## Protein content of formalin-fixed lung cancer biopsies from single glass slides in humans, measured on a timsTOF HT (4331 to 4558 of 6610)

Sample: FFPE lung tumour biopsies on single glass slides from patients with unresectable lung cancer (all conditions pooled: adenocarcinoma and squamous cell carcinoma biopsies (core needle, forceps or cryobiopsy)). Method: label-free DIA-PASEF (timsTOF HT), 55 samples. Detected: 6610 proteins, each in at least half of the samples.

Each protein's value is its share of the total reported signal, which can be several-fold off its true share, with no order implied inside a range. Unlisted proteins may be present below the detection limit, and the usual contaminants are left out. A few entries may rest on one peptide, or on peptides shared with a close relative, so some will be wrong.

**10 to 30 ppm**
AACS
AAR2
ABCB10
ABCC4
ABI3BP
ACSS2
ACTN3
ACYP2
ADA
AFM
AGPAT5
ANKFY1
ANKLE2
APLP2
APOBEC3G
ARHGEF18
ARMC8
ARRB1
ASMTL
ATP11B
ATP2C1
ATP6AP1
ATP6AP2
ATP8A1
ATP9A
ATXN7L3B
B4GALT1
BORCS5
BORCS6
BRD8
C2
CAMK1D
CD36
CDIPT
CDK7
CDYL
CEACAM8
CENPB
CEP41
CETN3
CIT
CLUH
CMC2
CNTNAP1
COMT
COQ3
CTNNBIP1
CXCL16
CYP27A1
CYTH1
D2HGDH
DERPC
DHCR7
DHX57
DMD
DNAJC19
DRG2
ECSIT
EED
EGLN1
EIF2AK3
ELOA
EMC8
EPB41L1
EPS8L1
ERCC3
FBXL20
FCGBP
FER
FITM2
FN3KRP
FXN
GALNS
GCDH
GEMIN4
GGA3
GPCPD1
GPS2
GSK3B
HDAC2
HGH1
HMCES
HPF1
HSPA14
HTT
IFIT5
IL4I1
IMPDH1
INTS1
INTS11
IRAG1
ITPR2
ITSN1
IVNS1ABP
KIF21A
KLC2
KRI1
LARP4B
LLPH
MAB21L4
MACROD1
MAPRE2
MASP2
MCMBP
MDC1
MEAF6
MED10
MED23
MED30
MICAL2
MICALL1
MICU2
MON2
MPG
MROH1
MRPL17
MRPL41
MRPS11
MRPS33
MTARC2
MVB12A
MYO5B
NCOR2
NDE1
NECTIN4
NEDD1
NEMP1
NMD3
NUDT9
NUFIP2
NVL
PACSIN1
PDCL3
PDE6D
PEX6
PFKFB3
PHF2
PHKA2
PIGU
PIK3AP1
PIK3R4
POFUT2
POLB
POLE3
POLR1F
POLR2G
POLR2M
PPOX
PPP2R5A
PPP6R1
PPRC1
PPWD1
PRCC
PRKACA
PRKD3
PRPS1
PTK2B
PTPRK
RAB31
RAB43
RARS2
RASIP1
RASSF2
RBSN
RCC1L
RELCH
RGS10
RIDA
RNF123
RNF214
RPF2
RPP38
RRP1B
RXRB
SBF1
SBNO1
SEPTIN1
SERPINA4
SERPINA5
SFXN2
SGCE
SH3BGRL2
SIGIRR
SLC25A20
SLX9
SMARCA1
SMCHD1
SNCA
SNX33
SPART
SRPK2
STBD1
STS
SUDS3
SUPV3L1
SURF4
SYMPK
TAF4
TANC1
TATDN1
TBC1D2
TBC1D8B
TFIP11
TFPI
THOP1
TMEM209
TMEM30A
TOP2A
TRIM65
TRIO
TRIP13
TSC2
TSKU
TUFT1
UBE4A
UBE4B
UPF2
USF2
USP24
UTP15
UTP20
VIRMA
VPS26C
VPS53
VSIG4
WASHC2A
WDR26
ZHX2